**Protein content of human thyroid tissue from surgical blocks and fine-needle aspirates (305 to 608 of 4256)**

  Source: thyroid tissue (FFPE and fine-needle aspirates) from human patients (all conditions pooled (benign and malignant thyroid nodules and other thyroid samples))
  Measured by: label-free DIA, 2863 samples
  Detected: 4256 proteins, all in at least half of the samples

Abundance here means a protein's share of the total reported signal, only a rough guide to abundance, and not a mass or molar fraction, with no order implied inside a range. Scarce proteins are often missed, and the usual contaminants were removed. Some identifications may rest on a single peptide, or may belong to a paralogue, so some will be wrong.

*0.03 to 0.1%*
ACADVL; ACO2; ACTN1; AK1; AK2; ANXA4; APOB; ARPC5; ASPN; ATP5PB; CA1; CAP1; CAPNS1; CLIC1; COL12A1; COX5A; CRYAB; DHX9; DPYSL2; ESD; ETFB.
G6PD; GDI2; GLO1; GNAI2; GSTO1; HNRNPR; IDH1; IGHV3-74; IQGAP1; LAMB1; LCP1; LGALS3BP; LMNB1; MAPK1; MVP; MYH10; NIPSNAP2; ORM2; PGD; PPA1; PRKCSH.
PTMA; PYGB; RAB11B; RAB5C; RHOA; RPL10; RPL18A; RPL24; RPL34; RPL35; RPL8; RPS19; RPS6; SERPINA3; SERPINH1; SPTAN1; SRI; STOM; TGM2; TPP1; VAT1.
XRCC5; XRCC6.

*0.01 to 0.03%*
A1BG; A2M; ABHD14B; ACAA2; ACOT1; ACTR3; AEBP1; AGR2; AHSG; AK3; AKR1B1; AKR7A2; ALDH2; ALDH7A1; ALYREF; ANP32A; ANXA7; AOC3; APEX1; APOA2; APOA4; APRT; ARHGAP1; ARPC3; ASAH1; ASS1; ATP1B1; ATP5F1D; ATP5ME; ATP5PD.
ATP6V1A; BCAM; BCAP31; C1QC; CACNG6; CALD1; CAND1; CAPN2; CAPZB; CAVIN1; CCT2; CCT3; CCT4; CCT5; CCT7; CCT8; CD44; CDH1; CIRBP; CKAP4; CLTA; CNN1; COL10A1; COL15A1; COL5A2; COPA; COPB2; CORO1A; CORO1B; COX4I1.
CPVL; CRYZ; CS; CST3; CTNNA1; CTNNB1; CTNND1; CTSZ; CUTA; CYB5R3; DCXR; DECR1; DYNC1H1; ECH1; ECHS1; ECI1; EEF1B2; EHD4; EIF4A2; EIF4A3; EIF4B; EIF4H; EIF5A; ELAVL1; EMILIN1; EPHX1; ETHE1; EWSR1; EZR; F13A1.
FABP5; FBLN1; FKBP1A; FLNB; FMOD; FUBP1; GAA; GC; GPX1; H1-3; HADHA; HDGF; HMGB1; HNRNPDL; HNRNPH3; HNRNPL; HSD17B4; HYOU1; IGHG4; IGHV3-72; IGKV4-1; ILF2; ILF3; ILK; IMMT; ITGB1; ITIH1; ITIH2; IVD; KHSRP.
KIF21B; KNG1; LAMP1; LAMP2; LAP3; LASP1; LMAN1; LYZ; MACROH2A2; MYH14; MYO1C; NACA; NME2; NPM1; NPNT; OGDH; ORM1; OTUB1; PA2G4; PABPC1; PAFAH1B1; PAFAH1B2; PCBD1; PCBP2; PCYOX1; PDCD6; PDHA1; PDHB; PDLIM1; PFKP.
PFN2; PGAM1; PGLS; PGM1; PGRMC1; PGRMC2; PLS3; PML; POR; PPP2CA; PPP2R1A; PRDX4; PRKAR2A; PRKDC; PSAP; PSMA1; PSMA4; PSMA6; PSMB1; PSMB6; PSME2; PTBP1; PURA; RAB7A; RAD23B; RALY; RBM3; RPL11; RPL19; RPL23.
RPL23A; RPL29; RPL36; RPL38; RPL5; RPL9; RPLP0; RPN2; RPS10; RPS11; RPS21; RPS4X; RRBP1; RTN4; RTRAF; RUVBL2; S100A13; SAG; SEC22B; SEPTIN2; SEPTIN7; SERPINB6; SERPINC1; SET; SF3B3; SH3BGRL3; SLC25A6; SLC4A1; SNRNP70; SNRPB.
SNRPD2; SNRPGP15; SNTB1; SQOR; SRP14; SRSF1; STIP1; TBCK; TCP1; THY1; TLN1; TMED10; TMED9; TMPO; TMSB10; TRIM28; TUBB6; TXNL1; UBE2V1; UQCRC1; VAMP3; VCAN; VDAC1; VPS35; VWA1; WARS1; YWHAB; YWHAG; YWHAQ.